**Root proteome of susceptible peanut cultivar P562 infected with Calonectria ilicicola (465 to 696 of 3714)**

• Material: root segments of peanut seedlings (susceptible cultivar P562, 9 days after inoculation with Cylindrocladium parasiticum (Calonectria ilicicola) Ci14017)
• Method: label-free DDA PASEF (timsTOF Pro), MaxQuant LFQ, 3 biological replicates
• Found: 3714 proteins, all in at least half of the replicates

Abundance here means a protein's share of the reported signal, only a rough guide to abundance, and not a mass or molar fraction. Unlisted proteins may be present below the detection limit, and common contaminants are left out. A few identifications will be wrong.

id	name	abundance (%)
RYR00256.1	T-complex protein 1 subunit eta	0.045
RYR49357.1	phosphoglycerate kinase, chloroplastic	0.045
RYR40570.1	elongation factor 1-delta-like	0.045
RYR73098.1	LOW QUALITY PROTEIN: alcohol dehydrogenase 1-like	0.045
RYQ93543.1	serine/threonine-protein phosphatase 2A 65 kDa regulatory subunit A beta isoform	0.045
RYR67053.1	importin subunit beta-1-like	0.045
RYR64206.1	isoflavone 2-hydroxylase-like	0.045
RYR69303.1	patellin-3-like	0.045
RYR72052.1	proteasome subunit beta type-1	0.045
RYR61857.1	pyruvate decarboxylase 2	0.045
RYR57957.1	miraculin-like	0.045
RYR04571.1	wiskott-Aldrich syndrome protein family member 2	0.045
RYQ84070.1	probable N-acetyl-gamma-glutamyl-phosphate reductase, chloroplastic	0.044
RYR26360.1	acylamino-acid-releasing enzyme	0.044
RYQ93938.1	40S ribosomal protein S3a-like	0.044
RYR64717.1	26S proteasome non-ATPase regulatory subunit 1 homolog A	0.044
RYQ92442.1	dihydrolipoyllysine-residue acetyltransferase component 1 of pyruvate dehydrogenase complex,mitochondrial isoform X1	0.044
RYR55708.1	3-oxo-Delta(4,5)-steroid 5-beta-reductase-like	0.044
RYR35798.1	soluble inorganic pyrophosphatase 6, chloroplastic-like	0.044
RYR46047.1	cytosolic endo-beta-N-acetylglucosaminidase 1-like	0.044
RYR06361.1	outer envelope pore protein 24, chloroplastic-like	0.044
RYR37810.1	coatomer subunit alpha-1-like	0.044
RYR41016.1	coatomer subunit beta-1-like	0.044
RYR72894.1	serine carboxypeptidase-like 11	0.043
RYR11622.1	cysteine proteinase inhibitor-like	0.043
RYR37269.1	methylthioribose kinase-like	0.043
RYR00791.1	NAD(P)H-dependent 6-deoxychalcone synthase-like	0.043
RYR64359.1	polygalacturonase inhibitor 2-like	0.043
RYR01989.1	cathepsin B-like	0.043
RYR72352.1	macrophage migration inhibitory factor homolog isoform X1	0.043
RYR00409.1	4-hydroxyphenylpyruvate dioxygenase	0.043
RYR57398.1	aldehyde dehydrogenase family 2 member C4-like	0.043
RYR49438.1	succinate-semialdehyde dehydrogenase, mitochondrial	0.043
RYR56173.1	protein SRC2 homolog	0.043
RYQ80075.1	gamma carbonic anhydrase 1, mitochondrial-like	0.043
RYR71397.1	ubiquitin-conjugating enzyme E2 variant 1C	0.043
RYQ91908.1	protein SIEVE ELEMENT OCCLUSION B-like	0.043
RYR16731.1	actin-depolymerizing factor 3-like	0.042
RYR69083.1	peroxidase 39-like	0.042
RYR54432.1	peroxidase 55-like	0.042
RYR23357.1	serine carboxypeptidase-like 51	0.042
RYQ81199.1	isocitrate dehydrogenase	0.042
RYR63468.1	dihydroxy-acid dehydratase, chloroplastic	0.042
RYR44239.1	annexin-like protein RJ4	0.042
RYR37123.1	glutamine--tRNA ligase	0.042
RYR75925.1	metacaspase-5-like	0.042
RYR62709.1	villin-4-like	0.041
RYR22217.1	protein transport protein SEC31 homolog B	0.041
RYR49869.1	enoyl-[acyl-carrier-protein] reductase	0.041
RYR27023.1	proteasome subunit alpha type-4	0.041
RYQ90475.1	probable linoleate 9S-lipoxygenase 5 isoform X2	0.041
RYR41770.1	UDP-sugar pyrophosphorylase 1	0.041
RYR56367.1	probable fructokinase-7	0.041
RYR32210.1	isoliquiritigenin 2-O-methyltransferase-like	0.041
RYR18395.1	LOW QUALITY PROTEIN: protease Do-like 7	0.041
RYQ84211.1	polyadenylate-binding protein 8-like	0.04
RYR16959.1	crocetin glucosyltransferase, chloroplastic-like	0.04
RYR16832.1	14-3-3-like protein C	0.04
RYR46221.1	26S proteasome non-ATPase regulatory subunit 7 homolog A	0.04
RYR54206.1	alpha-mannosidase-like	0.04
RYR57621.1	ATP-dependent 6-phosphofructokinase 3-like	0.04
RYR61763.1	argininosuccinate synthase, chloroplastic	0.04
RYQ96502.1	gamma-glutamyl hydrolase 2-like	0.04
RYR41547.1	cytochrome b5	0.04
RYR37029.1	ferredoxin, root R-B2-like	0.04
RYR17383.1	polygalacturonase inhibitor 2-like	0.04
RYR31756.1	glycerophosphodiester phosphodiesterase GDPD6 isoform X2	0.04
RYR36652.1	ran-binding protein 1 homolog b-like	0.04
RYR45144.1	phenylalanine ammonia-lyase class 3-like	0.04
RYR57636.1	probable caffeoyl-CoA O-methyltransferase At4g26220	0.04
RYR59969.1	T-complex protein 1 subunit zeta 1	0.04
RYR45446.1	dihydrolipoyllysine-residue succinyltransferase component of 2-oxoglutarate dehydrogenase complex 2, mitochondrial	0.039
RYR00744.1	neutral ceramidase-like	0.039
RYR40864.1	aspartate aminotransferase	0.039
RYQ81595.1	probable mannitol dehydrogenase 3	0.039
RYR70353.1	isovaleryl-CoA dehydrogenase, mitochondrial	0.039
RYQ80133.1	isoflavone reductase-like	0.039
RYR21964.1	apoptosis-inducing factor homolog A-like	0.039
RYR59920.1	probable calcium-binding protein CML13	0.039
RYQ82636.1	5-oxoprolinase-like	0.039
RYR65048.1	MLP-like protein 423	0.039
RYR51701.1	40S ribosomal protein S20-2-like	0.038
RYR42279.1	beta-fructofuranosidase, insoluble isoenzyme CWINV6-like isoform X1	0.038
RYR80037.1	barwin-like	0.038
RYQ90142.1	presequence protease 1, chloroplastic/mitochondrial-like	0.038
RYR48303.1	4-diphosphocytidyl-2-C-methyl-D-erythritol kinase, chloroplastic	0.038
RYR58776.1	2-C-methyl-D-erythritol 2,4-cyclodiphosphate synthase, chloroplastic	0.038
RYR14589.1	aminoacylase-1 isoform X1	0.038
RYQ80930.1	mitochondrial outer membrane protein porin 2	0.038
RYR01977.1	germin-like protein subfamily 2 member 4	0.038
RYR63868.1	nudix hydrolase 3	0.038
RYR09847.1	threonine--tRNA ligase, mitochondrial 1	0.038
RYR46975.1	ABC transporter G family member 31	0.037
RYR42650.1	ADP,ATP carrier protein 1, mitochondrial-like	0.037
RYR19270.1	gamma carbonic anhydrase-like 2, mitochondrial	0.037
RYR17076.1	ornithine aminotransferase, mitochondrial	0.037
RYQ97651.1	peroxidase 3-like	0.037
RYR32398.1	annexin-like protein RJ4	0.037
RYR71169.1	1,2-dihydroxy-3-keto-5-methylthiopentene dioxygenase 2-like	0.037
RYR72665.1	scopoletin glucosyltransferase-like	0.037
RYR60637.1	V-type proton ATPase subunit d2	0.037
RYQ96834.1	probable phosphoribosylformylglycinamidine synthase, chloroplastic/mitochondrial	0.037
RYR48485.1	26S protease regulatory subunit S10B homolog B	0.037
RYR15182.1	uridine 5-monophosphate synthase-like isoform X2	0.037
RYQ94317.1	probable glucan 1,3-alpha-glucosidase	0.036
RYR06403.1	proteasome subunit alpha type-1-B-like	0.036
RYR42971.1	aspartic proteinase-like protein 2	0.036
RYQ87765.1	seed linoleate 9S-lipoxygenase-3-like	0.036
RYR29775.1	probable inactive purple acid phosphatase 27	0.036
RYR48652.1	endoplasmin homolog	0.036
RYR71374.1	tyrosine--tRNA ligase 1, cytoplasmic	0.036
RYR79095.1	26S proteasome non-ATPase regulatory subunit 4 homolog	0.036
RYR69812.1	NADP-dependent D-sorbitol-6-phosphate dehydrogenase-like	0.036
RYR10797.1	thioredoxin H-type	0.036
RYR79155.1	60S acidic ribosomal protein P2A-like	0.036
RYR60494.1	40S ribosomal protein S19-1	0.036
RYQ92758.1	alpha-methyl-mannoside-specific lectin	0.036
RYR21565.1	bifunctional epoxide hydrolase 2-like	0.036
RYR66324.1	calcium-dependent protein kinase SK5	0.036
RYR66641.1	40S ribosomal protein S10-like	0.035
RYR16181.1	UDP-glycosyltransferase 83A1-like	0.035
RYR63242.1	ras-related protein RABB1c	0.035
RYR47110.1	cyanate hydratase-like	0.035
RYR69039.1	villin-2 isoform X2	0.035
RYR13895.1	putative glucose-6-phosphate 1-epimerase isoform X1	0.035
RYR04779.1	mitochondrial phosphate carrier protein 3, mitochondrial-like	0.035
RYR00808.1	acetyl-CoA acetyltransferase, cytosolic 1-like	0.035
RYR72875.1	aldo-keto reductase family 4 member C9-like	0.035
RYR36531.1	serine carboxypeptidase-like 27 isoform X1	0.035
RYR73451.1	10 kDa chaperonin-like	0.035
RYR33562.1	ER membrane protein complex subunit 1	0.035
RYR04575.1	nucleoside-triphosphatase-like	0.034
RYR43291.1	diacylglycerol kinase 5-like	0.034
RYR59153.1	LOW QUALITY PROTEIN: long chain acyl-CoA synthetase 6, peroxisomal	0.034
RYQ87371.1	hydroxyphenylpyruvate reductase-like	0.034
RYR66040.1	probable ATP synthase 24 kDa subunit, mitochondrial	0.034
RYQ85140.1	eukaryotic translation initiation factor 3 subunit B-like	0.034
RYR42487.1	beta-fructofuranosidase, cell wall isozyme-like	0.034
RYQ93949.1	1,2-dihydroxy-3-keto-5-methylthiopentene dioxygenase 2-like	0.034
RYR00132.1	protein disulfide isomerase-like 2-3	0.034
RYR68016.1	NADP-dependent malic enzyme	0.034
RYQ93699.1	66 kDa stress protein	0.034
RYR44236.1	cysteine proteinase inhibitor 6	0.034
RYR74245.1	flowering locus K homology domain-like	0.033
RYR27742.1	asparagine synthetase [glutamine-hydrolyzing] 2	0.033
RYR77322.1	sucrose synthase	0.033
RYQ82704.1	cationic peroxidase 2	0.033
RYQ93346.1	protease 2	0.033
RYR66550.1	probable phospholipid hydroperoxide glutathione peroxidase	0.033
RYR39080.1	60S ribosomal protein L11-like isoform X1	0.033
RYR69808.1	NADH dehydrogenase [ubiquinone] 1 beta subcomplex subunit 9	0.033
RYQ98019.1	4-hydroxy-3-methylbut-2-en-1-yl diphosphate synthase (ferredoxin), chloroplastic	0.033
RYQ79250.1	coatomer subunit epsilon-1	0.033
RYR23787.1	4-coumarate--CoA ligase-like 5	0.033
RYR12041.1	cysteine proteinase inhibitor 1	0.033
RYR61864.1	ERBB-3 BINDING PROTEIN 1 isoform X1	0.033
RYR05228.1	hydroquinone glucosyltransferase-like	0.033
RYR57453.1	peroxisomal fatty acid beta-oxidation multifunctional protein AIM1	0.033
RYR55630.1	60S ribosomal protein L10a	0.033
RYR59964.1	glycine--tRNA ligase, mitochondrial 1-like	0.033
RYR39308.1	calreticulin isoform X2	0.033
RYR71145.1	pectinesterase 2-like	0.033
RYR53000.1	26S proteasome regulatory subunit 4 homolog A	0.032
RYR70749.1	universal stress protein A-like protein isoform X1	0.032
RYR65565.1	2-hydroxyisoflavanone synthase-like	0.032
RYR18694.1	bifunctional 3-dehydroquinate dehydratase/shikimate dehydrogenase, chloroplastic-like isoform X2	0.032
RYR10548.1	thaumatin-like protein 1	0.032
RYQ84178.1	2-hydroxyisoflavanone dehydratase-like	0.032
RYR72891.1	serine carboxypeptidase-like 11	0.032
RYQ87498.1	stem 28 kDa glycoprotein-like	0.032
RYR64363.1	polygalacturonase inhibitor 1-like	0.032
RYQ93271.1	chalcone--flavonone isomerase 2	0.032
RYR79892.1	protein transport protein SEC13 homolog B-like	0.032
RYR70385.1	4-hydroxy-3-methylbut-2-en-1-yl diphosphate synthase (ferredoxin), chloroplastic-like	0.032
RYR55875.1	ankyrin repeat domain-containing protein 2A-like	0.032
RYR00790.1	NAD(P)H-dependent 6-deoxychalcone synthase-like	0.032
RYR16970.1	protein transport protein SEC23	0.032
RYR56304.1	1-aminocyclopropane-1-carboxylate oxidase homolog 1-like	0.032
RYR68193.1	homogentisate 1,2-dioxygenase	0.032
RYR68670.1	acyl-coenzyme A oxidase 3, peroxisomal-like	0.032
RYR19343.1	glutamate--cysteine ligase, chloroplastic	0.032
RYR37783.1	40S ribosomal protein S4-2-like	0.031
RYR32236.1	allene oxide synthase-like	0.031
RYR70642.1	40S ribosomal protein S5	0.031
RYQ79568.1	aspartic proteinase Asp1	0.031
RYR00270.1	alcohol dehydrogenase-like 7	0.031
RYR43888.1	probable bifunctional methylthioribulose-1-phosphate dehydratase/enolase-phosphatase E1	0.031
RYR33824.1	alcohol dehydrogenase	0.031
RYR17456.1	beta-xylosidase/alpha-L-arabinofuranosidase 2	0.031
RYR74886.1	26S protease regulatory subunit 7	0.031
RYQ81121.1	3-dehydroquinate synthase, chloroplastic	0.031
RYR71190.1	V-type proton ATPase subunit G-like	0.031
RYR50245.1	thiosulfate/3-mercaptopyruvate sulfurtransferase 2 isoform X1	0.031
RYR44904.1	chaperone protein ClpC, chloroplastic	0.031
RYQ87125.1	uncharacterized oxidoreductase At4g09670-like isoform X1	0.031
RYR71546.1	putative branched-chain-amino-acid aminotransferase 7 isoform X1	0.031
RYR07866.1	aldose 1-epimerase	0.03
RYQ81095.1	peroxisomal acyl-coenzyme A oxidase 1-like	0.03
RYR34970.1	alpha-soluble NSF attachment protein 2-like	0.03
RYR04329.1	UDP-glycosyltransferase 73C1-like	0.03
RYQ96689.1	D-amino-acid transaminase, chloroplastic-like	0.03
RYR27144.1	alanine--glyoxylate aminotransferase 2 homolog 3, mitochondrial-like	0.03
RYR72491.1	acyl-coenzyme A oxidase 4, peroxisomal	0.03
RYR65330.1	glutamate decarboxylase-like	0.03
RYR27522.1	miraculin-like	0.03
RYR01487.1	ferredoxin-dependent glutamate synthase, chloroplastic	0.03
RYR51942.1	putative methyltransferase DDB_G0268948	0.03
RYR63946.1	Niemann-Pick C1 protein	0.03
RYR39169.1	mitochondrial Rho GTPase 1-like	0.029
RYR40820.1	heat shock 70 kDa protein 15-like	0.029
RYQ81696.1	pectin acetylesterase 8-like	0.029
RYR68018.1	NADP-dependent malic enzyme	0.029
RYQ82853.1	UDP-glucose:glycoprotein glucosyltransferase isoform X2	0.029
RYQ78837.1	40S ribosomal protein S3-2-like	0.029
RYR44437.1	GTP-binding nuclear protein Ran-3-like	0.029
RYR61153.1	pyruvate dehydrogenase E1 component subunit beta-1, mitochondrial	0.029
RYR57688.1	biotin carboxylase 1, chloroplastic-like	0.029
RYR37534.1	ATP sulfurylase 1, chloroplastic	0.029
RYR44229.1	probable carboxylesterase 15	0.029
RYR11304.1	acetylornithine deacetylase	0.029
RYR18965.1	citrate-binding protein-like	0.029
RYQ95468.1	glyceraldehyde-3-phosphate dehydrogenase GAPCP1, chloroplastic	0.029
RYR24283.1	phosphoenolpyruvate carboxylase 2	0.028
RYR18834.1	L-ascorbate oxidase isoform X1	0.028
RYR37608.1	membrane steroid-binding protein 2-like	0.028
RYR71333.1	GDSL esterase/lipase At5g03610-like isoform X1	0.028
RYR44088.1	dihydroorotase, mitochondrial-like isoform X2	0.028
RYR48842.1	dolichyl-diphosphooligosaccharide--protein glycosyltransferase subunit 1A	0.028
RYR40254.1	ras-related protein RABD2a	0.028
RYR54190.1	cytochrome b-c1 complex subunit Rieske-4, mitochondrial-like	0.028
RYR64721.1	aspartate-semialdehyde dehydrogenase	0.028
RYR11414.1	D-3-phosphoglycerate dehydrogenase 2, chloroplastic-like	0.028